## Rattus norvegicus Lgalsl, Galectin

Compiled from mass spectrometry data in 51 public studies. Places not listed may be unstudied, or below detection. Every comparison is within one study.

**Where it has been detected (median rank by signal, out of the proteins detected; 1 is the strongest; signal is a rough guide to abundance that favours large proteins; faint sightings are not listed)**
• frontal cortex  rank 720 of 5800 (2 studies, 200 to 1200)
• cerebral cortex  rank 590 of 3900 (1 study)
• cerebellum molecular layer  rank 800 of 5100 (1 study)
• cerebellar white matter  rank 920 of 4900 (1 study)
• neocortex  rank 840 of 3300 (1 study)
• medial amygdala  rank 1200 of 4500 (1 study)
• right ventricle  rank 1400 of 5300 (1 study)
• brain  rank 1100 of 3300 (5 studies, 560 to 1700)
• cortical neurons  rank 1200 of 3300 (2 studies, 920 to 1600)
• hippocampus  rank 1500 of 4600 (8 studies, middle half 1100 to 1900)
• left ventricle  rank 1600 of 5400 (1 study)
• kidney  rank 1900 of 7300 (3 studies, 1800 to 2200)
• right atrium  rank 1800 of 5700 (1 study)
• left atrium  rank 1800 of 5600 (1 study)
• heart  rank 1700 of 4600 (5 studies, 1100 to 3800)
• nucleus accumbens  rank 1900 of 5900 (2 studies, 1500 to 2400)
• lung  rank 2300 of 7600 (2 studies, 2200 to 2300)
• skeletal muscle  rank 1500 of 3400 (1 study)
• heart left ventricle  rank 1600 of 3300 (4 studies, 1400 to 2100)
• spinal cord  rank 2500 of 6700 (2 studies, 2100 to 2800)
• trigeminal ganglion  rank 2100 of 4800 (1 study)
• visual cortex  rank 1300 of 1900 (1 study)
• cultured neuronal cells  rank 2600 of 6300 (1 study)
• submandibular gland  rank 2200 of 4700 (1 study)
• PC12 cells  rank 2000 of 3700 (2 studies, 1900 to 2200)
• bone marrow mesenchymal stromal cells  rank 3000 of 7300 (1 study)
• kidney tubules  rank 2800 of 5900 (1 study)
• liver  rank 2500 of 4300 (4 studies, 890 to 3200)
• neurointermediate lobe of pituitary  rank 3400 of 7400 (2 studies, 2600 to 4100)
• medial prefrontal cortex  rank 2700 of 4500 (1 study)
• cardiomyocytes  rank 2900 of 4700 (2 studies, 2400 to 3400)
• testis  rank 3400 of 5600 (1 study)
• glomerulus  rank 3600 of 6200 (1 study)
• INS-1E cells  rank 5900 of 10000 (1 study)

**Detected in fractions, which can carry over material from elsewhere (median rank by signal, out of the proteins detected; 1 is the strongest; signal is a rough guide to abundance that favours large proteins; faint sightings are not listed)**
• frontal cortex, synaptosomes  rank 1500 of 6700 (1 study)

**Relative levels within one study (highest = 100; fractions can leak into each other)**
• skeletal muscle 100, kidney 91, lung 57, testis 34
• fractions of INS-1E cells: cytoplasm 100, nucleus 33, whole 25, membranes 3

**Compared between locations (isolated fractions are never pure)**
• Rattus norvegicus; brain vs liver: 6.5x higher (n=3)
• Rattus norvegicus INS-1E cells; cytoplasm vs total lysate: 2.4x higher (n=3)
• Rattus norvegicus INS-1E cells; membrane fraction vs total lysate: 8.4x lower (n=3)
• Rattus norvegicus; lung vs kidney: 1.7x lower (n=4)
• Rattus norvegicus; testis vs kidney: 2.6x lower (n=4)